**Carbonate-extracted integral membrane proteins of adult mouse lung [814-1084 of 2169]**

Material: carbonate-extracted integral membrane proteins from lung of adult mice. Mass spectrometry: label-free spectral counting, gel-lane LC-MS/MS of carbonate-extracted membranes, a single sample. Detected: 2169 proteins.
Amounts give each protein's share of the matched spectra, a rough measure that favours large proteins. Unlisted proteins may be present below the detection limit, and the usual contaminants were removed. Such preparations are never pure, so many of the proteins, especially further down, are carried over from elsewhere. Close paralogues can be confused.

{"gene": "Prep", "protein": "Prolyl endopeptidase", "share (ppm)": 330}
{"gene": "Stx3", "protein": "Syntaxin-3", "share (ppm)": 330}
{"gene": "Dync1li1", "protein": "Cytoplasmic dynein 1 light intermediate chain 1", "share (ppm)": 330}
{"gene": "Hras", "protein": "GTPase HRas", "share (ppm)": 330}
{"gene": "Bcl2l13", "protein": "Bcl-2-like protein 13", "share (ppm)": 330}
{"gene": "Lyve1", "protein": "Lymphatic vessel endothelial hyaluronic acid receptor 1", "share (ppm)": 330}
{"gene": "Cyp2a4", "protein": "Cytochrome P450 2A4", "share (ppm)": 330}
{"gene": "Spg7", "protein": "Mitochondrial inner membrane m-AAA protease component paraplegin", "share (ppm)": 330}
{"gene": "Acvrl1", "protein": "Activin receptor type-1-like", "share (ppm)": 330}
{"gene": "Srprb", "protein": "Signal recognition particle receptor subunit beta", "share (ppm)": 330}
{"gene": "Clic3", "protein": "Chloride intracellular channel protein 3", "share (ppm)": 330}
{"gene": "Rusf1", "protein": "RUS family member 1", "share (ppm)": 330}
{"gene": "Ceacam1", "protein": "Cell adhesion molecule CEACAM1", "share (ppm)": 330}
{"gene": "Sec31a", "protein": "Protein transport protein Sec31A", "share (ppm)": 330}
{"gene": "Nedd4", "protein": "E3 ubiquitin-protein ligase NEDD4", "share (ppm)": 330}
{"gene": "Tubb5", "protein": "Tubulin beta-5 chain", "share (ppm)": 330}
{"gene": "Tmem214", "protein": "Transmembrane protein 214", "share (ppm)": 330}
{"gene": "Arl6ip5", "protein": "PRA1 family protein 3", "share (ppm)": 330}
{"gene": "Arpc2", "protein": "Actin-related protein 2/3 complex subunit 2", "share (ppm)": 330}
{"gene": "Emc2", "protein": "ER membrane protein complex subunit 2", "share (ppm)": 330}
{"gene": "Atp7b", "protein": "Copper-transporting ATPase 2", "share (ppm)": 330}
{"gene": "Actr2", "protein": "Actin-related protein 2", "share (ppm)": 330}
{"gene": "Cyp2d22", "protein": "Cytochrome P450", "share (ppm)": 330}
{"gene": "Plpp1", "protein": "Phospholipid phosphatase 1", "share (ppm)": 300}
{"gene": "Cgn", "protein": "Cingulin", "share (ppm)": 300}
{"gene": "Pex11b", "protein": "Peroxisomal membrane protein 11B", "share (ppm)": 300}
{"gene": "Camp", "protein": "Cathelicidin antimicrobial peptide", "share (ppm)": 300}
{"gene": "Gstk1", "protein": "Glutathione S-transferase kappa 1", "share (ppm)": 300}
{"gene": "Ddx3x", "protein": "ATP-dependent RNA helicase DDX3X", "share (ppm)": 300}
{"gene": "Chp1", "protein": "Calcineurin B homologous protein 1", "share (ppm)": 300}
{"gene": "Ngp", "protein": "Neutrophilic granule protein", "share (ppm)": 300}
{"gene": "Emilin1", "protein": "EMILIN-1", "share (ppm)": 300}
{"gene": "Abcc1", "protein": "Multidrug resistance-associated protein 1", "share (ppm)": 300}
{"gene": "Efnb1", "protein": "Ephrin-B1", "share (ppm)": 300}
{"gene": "Ndufa7", "protein": "NADH dehydrogenase [ubiquinone] 1 alpha subcomplex subunit 7", "share (ppm)": 300}
{"gene": "Wars1", "protein": "Tryptophan--tRNA ligase, cytoplasmic", "share (ppm)": 300}
{"gene": "Ndufs7", "protein": "NADH dehydrogenase [ubiquinone] iron-sulfur protein 7, mitochondrial", "share (ppm)": 300}
{"gene": "Tspan8", "protein": "Tetraspanin-8", "share (ppm)": 300}
{"gene": "Slc30a9", "protein": "Proton-coupled zinc antiporter SLC30A9, mitochondrial", "share (ppm)": 300}
{"gene": "Cd38", "protein": "ADP-ribosyl cyclase/cyclic ADP-ribose hydrolase 1", "share (ppm)": 300}
{"gene": "Ndufs4", "protein": "NADH dehydrogenase [ubiquinone] iron-sulfur protein 4, mitochondrial", "share (ppm)": 300}
{"gene": "Mpeg1", "protein": "Macrophage-expressed gene 1 protein", "share (ppm)": 300}
{"gene": "Scfd1", "protein": "Sec1 family domain-containing protein 1", "share (ppm)": 300}
{"gene": "Vars1", "protein": "Valine--tRNA ligase", "share (ppm)": 300}
{"gene": "Atp7a", "protein": "Copper-transporting ATPase 1", "share (ppm)": 300}
{"gene": "Lamtor1", "protein": "Ragulator complex protein LAMTOR1", "share (ppm)": 300}
{"gene": "Ergic1", "protein": "Endoplasmic reticulum-Golgi intermediate compartment protein 1", "share (ppm)": 300}
{"gene": "Adcy4", "protein": "Adenylate cyclase type 4", "share (ppm)": 300}
{"gene": "Aox3", "protein": "Aldehyde oxidase 3", "share (ppm)": 300}
{"gene": "Adam17", "protein": "Disintegrin and metalloproteinase domain-containing protein 17", "share (ppm)": 300}
{"gene": "Clcc1", "protein": "Chloride channel CLIC-like protein 1", "share (ppm)": 300}
{"gene": "Dock1", "protein": "Dedicator of cytokinesis protein 1", "share (ppm)": 300}
{"gene": "Rab27b", "protein": "Ras-related protein Rab-27B", "share (ppm)": 300}
{"gene": "Atp1b3", "protein": "Sodium/potassium-transporting ATPase subunit beta-3", "share (ppm)": 300}
{"gene": "Mgl2", "protein": "Macrophage galactose N-acetyl-galactosamine specific lectin 2", "share (ppm)": 300}
{"gene": "Stx5", "protein": "Syntaxin-5", "share (ppm)": 300}
{"gene": "P10404", "protein": "MLV-related proviral Env polyprotein", "share (ppm)": 300}
{"gene": "Pi4k2b", "protein": "Phosphatidylinositol 4-kinase type 2-beta", "share (ppm)": 300}
{"gene": "Dstn", "protein": "Destrin", "share (ppm)": 300}
{"gene": "Golga5", "protein": "Golgin subfamily A member 5", "share (ppm)": 300}
{"gene": "Dnaja2", "protein": "DnaJ homolog subfamily A member 2", "share (ppm)": 300}
{"gene": "Hsdl1", "protein": "Inactive hydroxysteroid dehydrogenase-like protein 1", "share (ppm)": 300}
{"gene": "Adgrl2", "protein": "Adhesion G protein-coupled receptor L2", "share (ppm)": 300}
{"gene": "Eml1", "protein": "Echinoderm microtubule-associated protein-like 1", "share (ppm)": 300}
{"gene": "Mthfd1", "protein": "C-1-tetrahydrofolate synthase, cytoplasmic", "share (ppm)": 300}
{"gene": "Aup1", "protein": "Lipid droplet-regulating VLDL assembly factor AUP1", "share (ppm)": 300}
{"gene": "Fkbp8", "protein": "Peptidyl-prolyl cis-trans isomerase FKBP8", "share (ppm)": 300}
{"gene": "Ces1c", "protein": "Carboxylesterase 1C", "share (ppm)": 300}
{"gene": "Tpi1", "protein": "Triosephosphate isomerase", "share (ppm)": 300}
{"gene": "Sirpa", "protein": "Tyrosine-protein phosphatase non-receptor type substrate 1", "share (ppm)": 300}
{"gene": "Preb", "protein": "Guanine nucleotide-exchange factor SEC12", "share (ppm)": 300}
{"gene": "Prkar2b", "protein": "cAMP-dependent protein kinase type II-beta regulatory subunit", "share (ppm)": 300}
{"gene": "Ldhb", "protein": "L-lactate dehydrogenase B chain", "share (ppm)": 300}
{"gene": "Tmcc3", "protein": "Transmembrane and coiled-coil domain protein 3", "share (ppm)": 300}
{"gene": "Idh3a", "protein": "Isocitrate dehydrogenase [NAD] subunit alpha, mitochondrial", "share (ppm)": 300}
{"gene": "Slc39a4", "protein": "Zinc transporter ZIP4", "share (ppm)": 300}
{"gene": "Bak1", "protein": "Bcl-2 homologous antagonist/killer", "share (ppm)": 300}
{"gene": "Fam162a", "protein": "Protein FAM162A", "share (ppm)": 300}
{"gene": "Ca2", "protein": "Carbonic anhydrase 2", "share (ppm)": 300}
{"gene": "Tgoln1", "protein": "Trans-Golgi network integral membrane protein 1", "share (ppm)": 300}
{"gene": "Ndufa8", "protein": "NADH dehydrogenase [ubiquinone] 1 alpha subcomplex subunit 8", "share (ppm)": 300}
{"gene": "Mfn1", "protein": "Mitofusin-1", "share (ppm)": 300}
{"gene": "Fyn", "protein": "Tyrosine-protein kinase Fyn", "share (ppm)": 300}
{"gene": "Dlg1", "protein": "Disks large homolog 1", "share (ppm)": 300}
{"gene": "Sun1", "protein": "SUN domain-containing protein 1", "share (ppm)": 300}
{"gene": "Rab1b", "protein": "Ras-related protein Rab-1B", "share (ppm)": 300}
{"gene": "Ddah2", "protein": "Putative hydrolase DDAH2", "share (ppm)": 300}
{"gene": "Rps9", "protein": "Small ribosomal subunit protein uS4", "share (ppm)": 300}
{"gene": "Dpm1", "protein": "Dolichol-phosphate mannosyltransferase subunit 1", "share (ppm)": 300}
{"gene": "Magt1", "protein": "Dolichyl-diphosphooligosaccharide--protein glycosyltransferase subunit MAGT1", "share (ppm)": 300}
{"gene": "Capn1", "protein": "Calpain-1 catalytic subunit", "share (ppm)": 300}
{"gene": "Pygm", "protein": "Glycogen phosphorylase, muscle form", "share (ppm)": 300}
{"gene": "Lpcat3", "protein": "Lysophospholipid acyltransferase 5", "share (ppm)": 300}
{"gene": "Slc39a7", "protein": "Zinc transporter SLC39A7", "share (ppm)": 300}
{"gene": "Lrrn4", "protein": "Leucine-rich repeat neuronal protein 4", "share (ppm)": 300}
{"gene": "Utrn", "protein": "Utrophin", "share (ppm)": 300}
{"gene": "Tmed4", "protein": "Transmembrane emp24 domain-containing protein 4", "share (ppm)": 300}
{"gene": "Lgals9", "protein": "Galectin-9", "share (ppm)": 300}
{"gene": "Rpl19", "protein": "Large ribosomal subunit protein eL19", "share (ppm)": 300}
{"gene": "Mcur1", "protein": "Mitochondrial calcium uniporter regulator 1", "share (ppm)": 300}
{"gene": "Cox5a", "protein": "Cytochrome c oxidase subunit 5A, mitochondrial", "share (ppm)": 300}
{"gene": "Tpd52l2", "protein": "Tumor protein D54", "share (ppm)": 300}
{"gene": "Chchd6", "protein": "MICOS complex subunit Mic25", "share (ppm)": 300}
{"gene": "Rpl5", "protein": "Large ribosomal subunit protein uL18", "share (ppm)": 300}
{"gene": "Nsdhl", "protein": "Sterol-4-alpha-carboxylate 3-dehydrogenase, decarboxylating", "share (ppm)": 300}
{"gene": "Nebl", "protein": "LIM zinc-binding domain-containing Nebulette", "share (ppm)": 300}
{"gene": "Cd163", "protein": "Scavenger receptor cysteine-rich type 1 protein M130", "share (ppm)": 300}
{"gene": "Plscr3", "protein": "Phospholipid scramblase 3", "share (ppm)": 300}
{"gene": "Clec14a", "protein": "C-type lectin domain family 14 member A", "share (ppm)": 300}
{"gene": "Me1", "protein": "NADP-dependent malic enzyme", "share (ppm)": 270}
{"gene": "Tmem63b", "protein": "Mechanosensitive cation channel TMEM63B", "share (ppm)": 270}
{"gene": "Sucla2", "protein": "Succinate--CoA ligase [ADP-forming] subunit beta, mitochondrial", "share (ppm)": 270}
{"gene": "Sntb1", "protein": "Beta-1-syntrophin", "share (ppm)": 270}
{"gene": "Kng1", "protein": "Kininogen-1", "share (ppm)": 270}
{"gene": "Gpm6a", "protein": "Neuronal membrane glycoprotein M6-a", "share (ppm)": 270}
{"gene": "Dock4", "protein": "Dedicator of cytokinesis protein 4", "share (ppm)": 270}
{"gene": "Snap23", "protein": "Synaptosomal-associated protein 23", "share (ppm)": 270}
{"gene": "Ociad2", "protein": "OCIA domain-containing protein 2", "share (ppm)": 270}
{"gene": "Gimap4", "protein": "GTPase IMAP family member 4", "share (ppm)": 270}
{"gene": "Serpinb9", "protein": "Leukocyte elastase inhibitor", "share (ppm)": 270}
{"gene": "Rhd", "protein": "Blood group Rh(D) polypeptide", "share (ppm)": 270}
{"gene": "Tek", "protein": "Angiopoietin-1 receptor", "share (ppm)": 270}
{"gene": "Slc44a1", "protein": "Choline transporter-like protein 1", "share (ppm)": 270}
{"gene": "Lima1", "protein": "LIM domain and actin-binding protein 1", "share (ppm)": 270}
{"gene": "Ctsg", "protein": "Cathepsin G", "share (ppm)": 270}
{"gene": "Plscr1", "protein": "Phospholipid scramblase 1", "share (ppm)": 270}
{"gene": "Rhag", "protein": "Ammonium transporter Rh type A", "share (ppm)": 270}
{"gene": "Gpaa1", "protein": "GPI-anchor transamidase component GPAA1", "share (ppm)": 270}
{"gene": "Slc16a10", "protein": "Monocarboxylate transporter 10", "share (ppm)": 270}
{"gene": "Hist2h2aa1", "protein": "Histone H2A type 2-A", "share (ppm)": 270}
{"gene": "Slc14a1", "protein": "Urea transporter 1", "share (ppm)": 270}
{"gene": "B2m", "protein": "Beta-2-microglobulin", "share (ppm)": 270}
{"gene": "Rab8a", "protein": "Ras-related protein Rab-8A", "share (ppm)": 270}
{"gene": "Atp5me", "protein": "ATP synthase F(0) complex subunit e, mitochondrial", "share (ppm)": 270}
{"gene": "Vamp3", "protein": "Vesicle-associated membrane protein 3", "share (ppm)": 270}
{"gene": "Fermt3", "protein": "Fermitin family homolog 3", "share (ppm)": 270}
{"gene": "Ptges2", "protein": "Prostaglandin E synthase 2", "share (ppm)": 270}
{"gene": "Gdpd1", "protein": "Lysophospholipase D GDPD1", "share (ppm)": 270}
{"gene": "Elovl1", "protein": "Very long chain fatty acid elongase 1", "share (ppm)": 270}
{"gene": "Cyp2b13", "protein": "Cytochrome P450", "share (ppm)": 270}
{"gene": "Surf1", "protein": "Surfeit locus protein 1", "share (ppm)": 270}
{"gene": "Slc25a22", "protein": "Mitochondrial glutamate carrier 1", "share (ppm)": 270}
{"gene": "Sco1", "protein": "Protein SCO1 homolog, mitochondrial", "share (ppm)": 270}
{"gene": "Trabd", "protein": "TraB domain-containing protein", "share (ppm)": 270}
{"gene": "Etfb", "protein": "Electron transfer flavoprotein subunit beta", "share (ppm)": 270}
{"gene": "Vamp8", "protein": "Vesicle-associated membrane protein 8", "share (ppm)": 270}
{"gene": "Lgals3", "protein": "Galectin-3", "share (ppm)": 270}
{"gene": "Septin8", "protein": "Septin-8", "share (ppm)": 270}
{"gene": "Serpina1e", "protein": "Alpha-1-antitrypsin 1-5", "share (ppm)": 270}
{"gene": "Chi3l1", "protein": "Chitinase-3-like protein 1", "share (ppm)": 270}
{"gene": "Snx5", "protein": "Sorting nexin-5", "share (ppm)": 270}
{"gene": "Them6", "protein": "Protein THEM6", "share (ppm)": 270}
{"gene": "Slc6a14", "protein": "Sodium- and chloride-dependent neutral and basic amino acid transporter B(0+)", "share (ppm)": 270}
{"gene": "Tbxas1", "protein": "Thromboxane-A synthase", "share (ppm)": 270}
{"gene": "Cbr1", "protein": "Carbonyl reductase [NADPH] 1", "share (ppm)": 270}
{"gene": "Eif3a", "protein": "Eukaryotic translation initiation factor 3 subunit A", "share (ppm)": 270}
{"gene": "Prg2", "protein": "Bone marrow proteoglycan", "share (ppm)": 270}
{"gene": "Idh1", "protein": "Isocitrate dehydrogenase [NADP] cytoplasmic", "share (ppm)": 270}
{"gene": "Ttr", "protein": "Transthyretin", "share (ppm)": 270}
{"gene": "Epcam", "protein": "Epithelial cell adhesion molecule", "share (ppm)": 270}
{"gene": "Map7d1", "protein": "MAP7 domain-containing protein 1", "share (ppm)": 270}
{"gene": "Dnajb6", "protein": "DnaJ homolog subfamily B member 6", "share (ppm)": 270}
{"gene": "Acot9", "protein": "Acyl-coenzyme A thioesterase 9, mitochondrial", "share (ppm)": 270}
{"gene": "Stxbp6", "protein": "Syntaxin-binding protein 6", "share (ppm)": 270}
{"gene": "Atp5mf", "protein": "ATP synthase F(0) complex subunit f, mitochondrial", "share (ppm)": 270}
{"gene": "Card19", "protein": "Caspase recruitment domain-containing protein 19", "share (ppm)": 270}
{"gene": "Gng5", "protein": "Guanine nucleotide-binding protein G(I)/G(S)/G(O) subunit gamma-5", "share (ppm)": 270}
{"gene": "Exog", "protein": "Nuclease EXOG, mitochondrial", "share (ppm)": 270}
{"gene": "Dcakd", "protein": "Dephospho-CoA kinase domain-containing protein", "share (ppm)": 270}
{"gene": "Ddrgk1", "protein": "DDRGK domain-containing protein 1", "share (ppm)": 270}
{"gene": "Nipsnap2", "protein": "Protein NipSnap homolog 2", "share (ppm)": 270}
{"gene": "Pgm1", "protein": "Phosphoglucomutase-1", "share (ppm)": 270}
{"gene": "Rasa3", "protein": "Ras GTPase-activating protein 3", "share (ppm)": 270}
{"gene": "Abcb10", "protein": "ATP-binding cassette sub-family B member 10, mitochondrial", "share (ppm)": 270}
{"gene": "Mccc1", "protein": "Methylcrotonoyl-CoA carboxylase subunit alpha, mitochondrial", "share (ppm)": 270}
{"gene": "Ckmt1", "protein": "Creatine kinase U-type, mitochondrial", "share (ppm)": 270}
{"gene": "Arhgef2", "protein": "Rho guanine nucleotide exchange factor 2", "share (ppm)": 270}
{"gene": "Slc29a1", "protein": "Equilibrative nucleoside transporter 1", "share (ppm)": 270}
{"gene": "Cspg4", "protein": "Chondroitin sulfate proteoglycan 4", "share (ppm)": 270}
{"gene": "Ly75", "protein": "Lymphocyte antigen 75", "share (ppm)": 270}
{"gene": "Serpina1a", "protein": "Alpha-1-antitrypsin 1-1", "share (ppm)": 270}
{"gene": "Piezo1", "protein": "Piezo-type mechanosensitive ion channel component 1", "share (ppm)": 270}
{"gene": "Palm", "protein": "Paralemmin-1", "share (ppm)": 270}
{"gene": "Atp6v1b2", "protein": "V-type proton ATPase subunit B, brain isoform", "share (ppm)": 270}
{"gene": "Cldn18", "protein": "Claudin-18", "share (ppm)": 270}
{"gene": "Sdhc", "protein": "Succinate dehydrogenase cytochrome b560 subunit, mitochondrial", "share (ppm)": 270}
{"gene": "Cd47", "protein": "Leukocyte surface antigen CD47", "share (ppm)": 270}
{"gene": "Tlr3", "protein": "Toll-like receptor 3", "share (ppm)": 270}
{"gene": "Cfh", "protein": "Complement factor H", "share (ppm)": 270}
{"gene": "Pald1", "protein": "Paladin", "share (ppm)": 270}
{"gene": "Lamp2", "protein": "Lysosome-associated membrane glycoprotein 2", "share (ppm)": 270}
{"gene": "Ap1b1", "protein": "AP-1 complex subunit beta-1", "share (ppm)": 270}
{"gene": "Eprs1", "protein": "Bifunctional glutamate/proline--tRNA ligase", "share (ppm)": 270}
{"gene": "Aqp5", "protein": "Aquaporin-5", "share (ppm)": 270}
{"gene": "Ndufb8", "protein": "NADH dehydrogenase [ubiquinone] 1 beta subcomplex subunit 8, mitochondrial", "share (ppm)": 270}
{"gene": "Aifm2", "protein": "Ferroptosis suppressor protein 1", "share (ppm)": 270}
{"gene": "Mpp2", "protein": "MAGUK p55 subfamily member 2", "share (ppm)": 270}
{"gene": "Mtfr1l", "protein": "Mitochondrial fission regulator 1-like", "share (ppm)": 270}
{"gene": "Tmx2", "protein": "Thioredoxin-related transmembrane protein 2", "share (ppm)": 270}
{"gene": "Tmtc3", "protein": "Protein O-mannosyl-transferase TMTC3", "share (ppm)": 270}
{"gene": "Cd81", "protein": "CD81 antigen", "share (ppm)": 270}
{"gene": "Hnrnpu", "protein": "Heterogeneous nuclear ribonucleoprotein U", "share (ppm)": 270}
{"gene": "Rab32", "protein": "Ras-related protein Rab-32", "share (ppm)": 270}
{"gene": "App", "protein": "Amyloid-beta precursor protein", "share (ppm)": 270}
{"gene": "Prkcsh", "protein": "Glucosidase 2 subunit beta", "share (ppm)": 240}
{"gene": "Plscr4", "protein": "Phospholipid scramblase 4", "share (ppm)": 240}
{"gene": "Picalm", "protein": "Phosphatidylinositol-binding clathrin assembly protein", "share (ppm)": 240}
{"gene": "Hmgb1", "protein": "High mobility group protein B1", "share (ppm)": 240}
{"gene": "Gstp1", "protein": "Glutathione S-transferase P 1", "share (ppm)": 240}
{"gene": "Cd151", "protein": "CD151 antigen", "share (ppm)": 240}
{"gene": "Nme3", "protein": "Nucleoside diphosphate kinase 3", "share (ppm)": 240}
{"gene": "Cdipt", "protein": "CDP-diacylglycerol--inositol 3-phosphatidyltransferase", "share (ppm)": 240}
{"gene": "Pde5a", "protein": "cGMP-specific 3',5'-cyclic phosphodiesterase", "share (ppm)": 240}
{"gene": "Sec62", "protein": "Translocation protein SEC62", "share (ppm)": 240}
{"gene": "Pfkp", "protein": "ATP-dependent 6-phosphofructokinase, platelet type", "share (ppm)": 240}
{"gene": "Itm2b", "protein": "Integral membrane protein 2B", "share (ppm)": 240}
{"gene": "Mapk3", "protein": "Mitogen-activated protein kinase 3", "share (ppm)": 240}
{"gene": "Dnaja3", "protein": "DnaJ homolog subfamily A member 3, mitochondrial", "share (ppm)": 240}
{"gene": "Tmx1", "protein": "Thioredoxin-related transmembrane protein 1", "share (ppm)": 240}
{"gene": "Rdh13", "protein": "Retinol dehydrogenase 13", "share (ppm)": 240}
{"gene": "Pigk", "protein": "GPI-anchor transamidase", "share (ppm)": 240}
{"gene": "Pex3", "protein": "Peroxisomal biogenesis factor 3", "share (ppm)": 240}
{"gene": "Mtx2", "protein": "Metaxin-2", "share (ppm)": 240}
{"gene": "Micos13", "protein": "MICOS complex subunit MIC13", "share (ppm)": 240}
{"gene": "Exoc4", "protein": "Exocyst complex component 4", "share (ppm)": 240}
{"gene": "Anxa11", "protein": "Annexin A11", "share (ppm)": 240}
{"gene": "Rplp0", "protein": "Large ribosomal subunit protein uL10", "share (ppm)": 240}
{"gene": "Rps18", "protein": "Small ribosomal subunit protein uS13", "share (ppm)": 240}
{"gene": "Itgb5", "protein": "Integrin beta-5", "share (ppm)": 240}
{"gene": "Cd82", "protein": "CD82 antigen", "share (ppm)": 240}
{"gene": "Pgam1", "protein": "Phosphoglycerate mutase 1", "share (ppm)": 240}
{"gene": "Myh4", "protein": "Myosin-4", "share (ppm)": 240}
{"gene": "Ndst1", "protein": "Bifunctional heparan sulfate N-deacetylase/N-sulfotransferase 1", "share (ppm)": 240}
{"gene": "Capza2", "protein": "F-actin-capping protein subunit alpha-2", "share (ppm)": 240}
{"gene": "Arhgef7", "protein": "Rho guanine nucleotide exchange factor 7", "share (ppm)": 240}
{"gene": "Psmc2", "protein": "26S proteasome regulatory subunit 7", "share (ppm)": 240}
{"gene": "Dnajc5", "protein": "DnaJ homolog subfamily C member 5", "share (ppm)": 240}
{"gene": "Capns1", "protein": "Calpain small subunit 1", "share (ppm)": 240}
{"gene": "Mgst3", "protein": "Glutathione S-transferase 3, mitochondrial", "share (ppm)": 240}
{"gene": "Cpt1b", "protein": "Carnitine O-palmitoyltransferase 1, muscle isoform", "share (ppm)": 240}
{"gene": "Fis1", "protein": "Mitochondrial fission 1 protein", "share (ppm)": 240}
{"gene": "Tubb2a", "protein": "Tubulin beta-2A chain", "share (ppm)": 240}
{"gene": "Rps3a", "protein": "Small ribosomal subunit protein eS1", "share (ppm)": 240}
{"gene": "Serpinb1a", "protein": "Leukocyte elastase inhibitor A", "share (ppm)": 240}
{"gene": "Hacd2", "protein": "Very-long-chain (3R)-3-hydroxyacyl-CoA dehydratase 2", "share (ppm)": 240}
{"gene": "Psma7", "protein": "Proteasome subunit alpha type-7", "share (ppm)": 240}
{"gene": "P2rx7", "protein": "P2X purinoceptor 7", "share (ppm)": 240}
{"gene": "Rab5a", "protein": "Ras-related protein Rab-5A", "share (ppm)": 240}
{"gene": "Hp1bp3", "protein": "Heterochromatin protein 1-binding protein 3", "share (ppm)": 240}
{"gene": "Actn3", "protein": "Alpha-actinin-3", "share (ppm)": 240}
{"gene": "Mtco1", "protein": "Cytochrome c oxidase subunit 1", "share (ppm)": 240}
{"gene": "Lonp1", "protein": "Lon protease homolog, mitochondrial", "share (ppm)": 240}
{"gene": "Mff", "protein": "Mitochondrial fission factor", "share (ppm)": 240}
{"gene": "Prkacb", "protein": "cAMP-dependent protein kinase catalytic subunit beta", "share (ppm)": 240}
{"gene": "Abcd2", "protein": "ATP-binding cassette sub-family D member 2", "share (ppm)": 240}
{"gene": "Stxbp1", "protein": "Syntaxin-binding protein 1", "share (ppm)": 240}
{"gene": "Hp", "protein": "Haptoglobin", "share (ppm)": 240}
{"gene": "Lrrc1", "protein": "Leucine-rich repeat-containing protein 1", "share (ppm)": 240}
{"gene": "Os9", "protein": "Protein OS-9", "share (ppm)": 240}
{"gene": "Ndufa4", "protein": "Cytochrome c oxidase subunit NDUFA4", "share (ppm)": 240}
{"gene": "Slc43a3", "protein": "Equilibrative nucleobase transporter 1", "share (ppm)": 240}
{"gene": "Synj2bp", "protein": "Synaptojanin-2-binding protein", "share (ppm)": 240}
{"gene": "Ghitm", "protein": "Growth hormone-inducible transmembrane protein", "share (ppm)": 240}
{"gene": "Dhcr24", "protein": "Delta(24)-sterol reductase", "share (ppm)": 240}
{"gene": "Rpsa", "protein": "Small ribosomal subunit protein uS2", "share (ppm)": 240}
{"gene": "Mical2", "protein": "[F-actin]-monooxygenase MICAL2", "share (ppm)": 240}
{"gene": "Ywhaq", "protein": "14-3-3 protein theta", "share (ppm)": 240}
{"gene": "Spns1", "protein": "Protein spinster homolog 1", "share (ppm)": 240}
{"gene": "Hspa4", "protein": "Heat shock 70 kDa protein 4", "share (ppm)": 240}
{"gene": "Dtna", "protein": "Dystrobrevin alpha", "share (ppm)": 240}
{"gene": "Rpl21", "protein": "Large ribosomal subunit protein eL21", "share (ppm)": 240}